Clec4a – C-type lectin domain family 4 member A, Mus musculus

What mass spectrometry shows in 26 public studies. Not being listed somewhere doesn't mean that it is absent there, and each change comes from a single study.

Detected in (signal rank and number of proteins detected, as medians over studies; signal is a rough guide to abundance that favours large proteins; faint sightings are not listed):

- visceral adipose tissue	no. 2000 of 8700 (1 study)
- splenic red pulp macrophages	no. 2500 of 6400 (1 study)
- subcutaneous adipose tissue	no. 3000 of 8700 (1 study)
- blood myeloid cells	no. 2500 of 6000 (1 study)
- bone marrow-derived macrophages	no. 2700 of 6200 (5 studies, 1800 to 4300)
- bone marrow neutrophils	no. 2200 of 4000 (3 studies, 2100 to 2400)
- Hoxb8-derived neutrophils	no. 2300 of 3900 (1 study)
- gonadal white adipocytes	no. 3300 of 7600 (1 study)
- synovial fluid cells	no. 2200 of 3100 (1 study)
- osteoclasts	no. 2300 of 3400 (1 study)
- lung neutrophils	no. 2800 of 4200 (1 study)
- preosteoclasts	no. 3300 of 5600 (1 study)
- liver-recruited macrophages	no. 3000 of 4600 (1 study)
- bone marrow monocytes	no. 2900 of 4100 (1 study)
- J774A.1 cells	no. 3900 of 5900 (1 study)
- microglia	no. 4700 of 7800 (2 studies, 3700 to 5700)
- spleen	no. 5400 of 8300 (1 study)
- colon	no. 5700 of 8800 (1 study)

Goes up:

- LPS (10 ng/ml, 24 h) vs untreated [bone marrow-derived macrophages differentiated in vitro with M-CSF from C57BL/6J mice]: 1.6-fold (n=4)
- day 4 neutrophils vs day 0 progenitors, control cells [neutrophils differentiated from mouse Hoxb8 cells for 4 days vs mouse Hoxb8 cell-derived progenitors, before differentiation]: quantified only in d4 control (n=3)
- LPS (24 h) vs untreated [immortalized mouse macrophages (wild type)]: 1.9-fold (n=3)
- LPS (24 h) vs untreated, in MARCKS knockout cells [immortalized mouse macrophages with CRISPR MARCKS knockout]: 2.9-fold (n=3)
- imiquimod with vehicle gel vs vehicle gel only [back skin of adult mice]: 3.4-fold (n=6)

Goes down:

- APP NL-G-F knock-in vs wild type, 12 months old [CD11b-positive microglia isolated from cerebrum of mice]: 6.3-fold (n=3)
- IFN-γ activation vs resting [phagosomes isolated from RAW264.7 mouse macrophages]: 2-fold (n=3)

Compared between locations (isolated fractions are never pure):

- pDC vs cDC2 [Mus musculus]: quantified only in cDC2 (n=4)